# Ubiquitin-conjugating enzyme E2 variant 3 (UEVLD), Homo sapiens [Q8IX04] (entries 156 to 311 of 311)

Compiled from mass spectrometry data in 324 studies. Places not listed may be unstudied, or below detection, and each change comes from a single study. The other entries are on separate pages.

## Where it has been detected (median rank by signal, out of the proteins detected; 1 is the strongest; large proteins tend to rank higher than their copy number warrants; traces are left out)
aortic endothelial cells | no. 4400 of 8600 (1 study)
HUVEC | no. 4400 of 8500 (3 studies, 3900 to 5700)
breast tumor | no. 3400 of 4900 (1 study)
LX-2 cells | no. 4100 of 7300 (2 studies, 3700 to 4600)
A549-ACE2 cells (Homo sapiens with Severe acute respiratory syndrome-related coronavirus) | no. 3700 of 5700 (1 study)
liver endothelial cells | no. 4500 of 8400 (1 study)
NCI-H292 cells | no. 3800 of 6000 (1 study)
lung tumor | no. 4000 of 6600 (2 studies, 3600 to 4300)
NCI-H1975 cells | no. 4300 of 7900 (1 study)
MDA-MB-231 cells | no. 3900 of 6500 (12 studies, middle half 3000 to 4300)
SNU-423 cells | no. 4000 of 6600 (1 study)
SW480 cells | no. 4400 of 7900 (5 studies, 4000 to 5500)
LM3 cells | no. 3600 of 5300 (1 study)
colon goblet cells | no. 4100 of 6800 (1 study)
KYSE-270 cells | no. 4500 of 8300 (1 study)
SaOS-2 cells | no. 4200 of 7000 (1 study)
transplanted colon organoids | no. 4100 of 6700 (1 study)
22Rv1 cells | no. 4300 of 7300 (1 study)
COR-L24 cells | no. 4600 of 8500 (1 study)
blood outgrowth endothelial cells | no. 4600 of 8300 (1 study)
SKOV3-IP1 cells | no. 4000 of 6300 (1 study)
Panc 10.05 cells | no. 3800 of 5500 (1 study)
A549-ACE2 cells | no. 3800 of 5700 (1 study)
SH-SY5Y cells | no. 4800 of 8900 (4 studies, 4100 to 5600)
MFM223 and MDA-MB-231 cells | no. 4200 of 6900 (1 study)
SEM cells | no. 4600 of 8100 (1 study)
LPS141 cells | no. 4200 of 6600 (1 study)
SW620 cells | no. 4200 of 6800 (2 studies, 4200 to 4300)
iPSC-derived midbrain progenitor cells | no. 4200 of 6700 (1 study)
OE33 cells | no. 3800 of 5500 (1 study)
osteoblasts | no. 4300 of 7100 (1 study)
prefrontal cortex | no. 4800 of 8500 (1 study)
T24 cells | no. 4600 of 7700 (2 studies, 3900 to 5300)
dermal fibroblasts | no. 4000 of 5800 (5 studies, 2200 to 4300)
head and neck squamous cell carcinoma tumor | no. 5000 of 9200 (1 study)
ARPE-19 cells | no. 4700 of 8300 (1 study)
SK-MEL-147 cells | no. 4700 of 8000 (1 study)
colorectal tumor | no. 5200 of 10000 (1 study)
LS174T cells | no. 4000 of 6000 (1 study)
KM12L4a cells | no. 3900 of 5600 (1 study)
bone marrow mesenchymal stem cells | no. 4400 of 7100 (1 study)
umbilical vein endothelial cells | no. 4200 of 6500 (1 study)
skin fibroblasts | no. 4000 of 5800 (2 studies, 1800 to 6200)
A2780 cells | no. 4600 of 7600 (2 studies, 4000 to 5100)
A375 cells | no. 4700 of 8100 (3 studies, 3900 to 5600)
A549-hACE2 cells (Homo sapiens with Severe acute respiratory syndrome coronavirus 2) | no. 4300 of 6700 (1 study)
MelJuSo cells | no. 4300 of 6700 (1 study)
giant cell tumor of bone cells | no. 4500 of 7000 (1 study)
PEO1 cells | no. 4200 of 6300 (1 study)
iPSC-derived astrocytes | no. 4500 of 6900 (2 studies, 4100 to 4800)
kidney | no. 4300 of 6400 (1 study)
A549-hACE2 cells | no. 4400 of 6700 (1 study)
HT-1080 cells | no. 5000 of 8500 (2 studies)
cholangiocytes | no. 4700 of 7500 (1 study)
Huh7 cells | no. 4800 of 7900 (6 studies, 3300 to 5600)
SU.86.86 cells | no. 4900 of 7900 (1 study)
pancreas | no. 4300 of 6200 (1 study)
AML cells | no. 4500 of 6600 (1 study)
colon organoids | no. 4700 of 7400 (1 study)
Huh7 cells (Homo sapiens with MERS coronavirus) | no. 4600 of 6900 (1 study)
TT cells | no. 5000 of 8100 (1 study)
pancreatic tumor | no. 5000 of 8200 (2 studies, 4800 to 5300)
SW1990 cells | no. 4700 of 7000 (1 study)
HEK293T cells | no. 5000 of 8000 (8 studies, middle half 4400 to 6000)
mesangial cells | no. 4700 of 6800 (1 study)
embryonic stem cells | no. 5400 of 9300 (2 studies, 5000 to 5800)
kidney tubulointerstitium | no. 4700 of 6800 (1 study)
trophectoderm-like cells | no. 5300 of 8600 (1 study)
Ramos cells | no. 4600 of 6600 (1 study)
iPSC-derived dopaminergic neurons | no. 5300 of 8800 (1 study)
foreskin fibroblasts | no. 4900 of 7200 (1 study)
osteosarcoma cells | no. 4900 of 7100 (1 study)
A-498 cells | no. 5000 of 7400 (1 study)
HepG2 cells | no. 5300 of 8400 (4 studies, 3500 to 6400)
endothelial colony forming cells | no. 5300 of 8300 (1 study)
K562 cells | no. 5100 of 7700 (4 studies, 3600 to 5600)
Ewing sarcoma cells | no. 5000 of 7300 (1 study)
RKO cells | no. 5100 of 7400 (1 study)
ovarian tumor | no. 5600 of 8900 (1 study)
HAP1 cells | no. 5500 of 8600 (3 studies, 4900 to 6100)
Huh7 cells (Homo sapiens with Severe acute respiratory syndrome coronavirus 2) | no. 5200 of 7600 (1 study)
HEK293 cells | no. 5800 of 9000 (5 studies, 3900 to 6300)
D283 Med cells | no. 6100 of 9600 (1 study)
mammary xenograft tumor (Homo sapiens with Mus musculus) | no. 5700 of 8300 (1 study)
PSN1 cells | no. 6000 of 8900 (1 study)
induced pluripotent stem cells | no. 6500 of 9600 (1 study)
embryoid bodies | no. 6600 of 9500 (1 study)
Merkel cell carcinoma xenograft tumor (Homo sapiens with Mus musculus) | no. 7100 of 11000 (1 study)

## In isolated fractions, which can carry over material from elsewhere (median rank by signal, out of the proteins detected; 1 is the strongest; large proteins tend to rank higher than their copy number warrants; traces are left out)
Caco-2 cells, extracellular vesicles | no. 150 of 1700 (1 study)
COLO 205 cells, extracellular vesicles | no. 190 of 2100 (1 study)
urine, extracellular vesicles | no. 230 of 1000 (6 studies, 130 to 600)
ARPE-19 cells, extracellular vesicles | no. 500 of 1700 (1 study)
amniotic fluid, extracellular vesicles | no. 830 of 3400 (3 studies, 570 to 1400)
fibroblasts, cytosol | no. 1400 of 6100 (1 study)
fibroblasts, cytosol (Homo sapiens with Murine respirovirus) | no. 1400 of 5900 (1 study)

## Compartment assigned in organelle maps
cytosol | U2OS cells, NCI-H2009 cells, NCI-H727 cells, HEK293 cells, SGBS adipocytes, SGBS preadipocytes, A549 cells

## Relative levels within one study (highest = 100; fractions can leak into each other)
kidney cancer cell lines 100, thyroid cancer cells 92, prostate cancer cell lines 87, pleura cancer cell lines 82, down to bone cancer cell lines 35
SK-BR-3 cells 100, LCC2 cells 84, HCC1187 cells 84, MCF7 cells 71, down to HCC1937 cells 50
BT-20 cells 100, T47D cells 85, SUM149PT cells 78, HCC38 cells 76, down to HCC1143 cells 54
MDA-MB-453 cells 100, SUM185PE cells 91, HCC2157 cells 75, MDA-MB-231 cells 72, down to HCC1937 cells 48
HT-29 cells 100, RKO cells 30, induced pluripotent stem cells 28
foreskin fibroblasts 100, embryoid bodies 51, embryonic stem cells 48
foreskin fibroblasts 100, embryoid bodies 58, embryonic stem cells 45
TALL-104 cells 100, COG-LL-356h cells 66, MHH-CALL-3 cells 60, NALM-16 cells 60, down to PEER cells 14
PLC/PRF/5 cells 100, HLE cells 83, HLF cells 82, HuH-1 cells 55, down to SNU-387 cells 22
BLM cells 100, A431 cells 79, NCI-H1975 cells 67, SK-MEL-147 cells 54, down to K562 cells 24
PLC/PRF/5 cells 100, HLE cells 83, HLF cells 81, HuH-1 cells 55, down to SNU-387 cells 22
fractions of MDA-MB-231 cells: small extracellular vesicles 100, large extracellular vesicles 59, blebbisomes 21, motile vesicles 18

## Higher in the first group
human A549 lung epithelial cells carrying an ISG15-promoter Renilla reporter (AIR cells); IFN-beta deltaS13 10x vs mock: 1.6-fold (n=3)
extracellular vesicles isolated from human amniotic fluid; term vs second trimester gestation: 3.3-fold (n=6)
surgically resected breast tissue from patients with triple-negative breast cancer; triple-negative breast tumor vs matched adjacent non-tumor tissue: 1.7-fold (n=9)
human Calu-3 cells; SARS-CoV-2 infection (24 h) vs mock: 1.4-fold (n=3)
human iPSC-derived cells carrying doxycycline-inducible NGN2, cultured feeder-free; day 7 of neuronal induction vs undifferentiated iPSCs: 1.5-fold (n=3)
human iPSC-derived cardiomyocytes; day 60 vs day 5 of maturation, wild type: 5.5-fold (n=3)
human induced pluripotent stem cells differentiated into keratinocytes in culture; day 17 of differentiation vs day 0: 3.5-fold (n=5)
human KOLF2.1J iPSCs differentiated into neurons in culture; day 7 of neuronal differentiation vs undifferentiated iPSCs: 2.8-fold (n=5)
human Ff-I01 iPSCs differentiated into hepatocyte-like cells in 2D culture; day 21 of differentiation vs day 0 iPSCs: 1.9-fold (n=3)
liver tissue from patients with hepatocellular carcinoma; hepatocellular carcinoma tumor vs adjacent non-tumor tissue: 2-fold (n=124)
human MCF10A cells; TGF-β1 (10 days) vs untreated: 1.4-fold (n=2)
human MDA-MB-231 triple-negative breast cancer cells; radioresistant vs parental (radiosensitive): 1.6-fold (n=3)
human high-grade serous ovarian cancer cells; BCL2 inhibitor (72 h) vs DMSO: 6.1-fold (n=3)
pancreatic cells differentiated in vitro from human embryonic stem cell line HUES8; day 59 duct-like organoids vs day 13 pancreatic progenitors: 1.4-fold (n=3)
human PC3 prostate cancer cells vs human RWPE-1 benign prostate epithelial cells; PC3 prostate cancer cells vs benign RWPE-1 cells, both in MEM: 2.1-fold (n=3)
human RD embryonal rhabdomyosarcoma cells; STAU1 knockdown vs control: 1.9-fold (n=3)
human ReNcell neural stem cells differentiated into neurons; day 8 vs day 0 of neuronal induction, 2D culture: 1.5-fold (n=2)
human ReNcell neural stem cells differentiated into neurons; day 18 vs day 0 of neuronal induction, 2D culture: 1.5-fold (n=2)
human induced pluripotent stem cell-derived retinal pigment epithelium monolayers; 48 h after enzymatic dissociation vs undissociated monolayer: 1.4-fold (n=3)
human RPE1 cells arrested in G1 with palbociclib; palbociclib alone (enlarged) vs palbociclib plus Torin1 for 6 days: 1.3-fold (n=3)
human SH-SY5Y neuroblastoma cells; heterozygous USP7 knockout vs wild type, undifferentiated: 2.1-fold (n=3)
human SH-SY5Y neuroblastoma cells; FT671 vs DMSO, undifferentiated: 1.8-fold (n=3)
human naive pluripotent stem cells differentiated in 2D culture toward trophectoderm; 2% DMSO vs N2B27 medium without DMSO: 1.7-fold
urine of adult people; CKD stage 5 vs healthy controls: 3.9-fold (n=6)

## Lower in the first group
primary B cells isolated from human peripheral blood and cultured; EBV infection (4 days) vs uninfected: 1.8-fold (n=3)
human HMC3 microglial cells; narciclasine (24 h) vs DMSO: 2.1-fold (n=3)
human induced pluripotent stem cells 201B7 vs human dermal fibroblasts HDF1388 in culture; iPSC 201B7 vs parental dermal fibroblasts: 6.5-fold (n=3)
human Ff-I01 iPSCs differentiated into hepatocyte-like cells in 2D culture; day 7 of differentiation vs day 0 iPSCs: 1.9-fold (n=3)
human Ff-I01 iPSCs differentiated into hepatocyte-like cells in 2D culture; day 9 of differentiation vs day 0 iPSCs: 1.5-fold (n=3)
human Ff-I01 iPSCs differentiated into hepatocyte-like cells in 2D culture; day 11 of differentiation vs day 0 iPSCs: 1.9-fold (n=3)
human Ff-I01 iPSCs differentiated into hepatocyte-like cells in 2D culture; day 13 of differentiation vs day 0 iPSCs: 1.8-fold (n=3)
human K029A melanoma cells; chronic BRAF-inhibitor resistant vs parental, both DMSO-treated: 2.4-fold (n=3)
extracellular vesicles secreted by human MOLM-14 acute myeloid leukemia cells; 100 nM crenolanib vs DMSO control: 1.9-fold (n=3)
extracellular vesicles secreted by human MOLM-14 acute myeloid leukemia cells; 10 nM crenolanib plus 50 nM HPI-1 vs DMSO control: 1.6-fold (n=3)
human PC-3 prostate cancer cells; β-boswellic acid (50 µM, 48 h) vs untreated: 1.6-fold (n=3)
urine of people in living kidney transplantation; recipients 4 weeks after transplantation vs donors before transplantation: 1.6-fold (n=23)
tissue-engineered human veins; reconditioning with whole blood vs decellularized: 1.9-fold (n=15)

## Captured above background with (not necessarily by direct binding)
anti-FLAG Virotrap particle pull-downs from human HEK293T cells; mature ISG15 bait vs eDHFR bait, both with interferon-α for 24 h: quantified only in ISG15 + IFN (n=4)
anti-FLAG Virotrap particle pull-downs from human HEK293T cells; non-conjugatable ISG15 bait vs eDHFR bait, both with interferon-α for 24 h: quantified only in ISG15 GG>AA + IFN (n=4)
anti-FLAG Virotrap particle pull-downs from human HEK293T cells; ISG15 precursor bait vs eDHFR bait, both with interferon-α for 24 h: quantified only in pre-ISG15 + IFN (n=4)

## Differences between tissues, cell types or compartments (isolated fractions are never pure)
Homo sapiens CD4+ T cells; nucleus vs cytosol, resting cells: 5.6-fold lower (n=3)
Homo sapiens CD4+ T cells; membrane/organelle fraction vs cytosol, resting cells: 3.5-fold lower (n=3)
Homo sapiens; foreskin fibroblasts vs H9 embryonic stem cells: 2.1-fold higher (n=3)
Homo sapiens; foreskin fibroblasts vs HS980 embryonic stem cells: 2.1-fold higher (n=3)
Homo sapiens; HLE cells vs PH5CH hepatocytes: 2-fold higher (n=3)
Homo sapiens; HT-29 cells vs iPSCs: 3.6-fold higher (n=3)
sorted cells of the IDH1-mutant astrocytoma-derived line LGG275 after growth factor withdrawal; CD44-negative GLAST-negative oligodendrocyte-like cells vs CD44-positive GLAST-positive astrocyte-like cells: 1.6-fold lower (n=3)
extracellular vesicles from human MDA-MB-231 breast cancer cells; MoVes vs small EVs: 5-fold lower (n=3)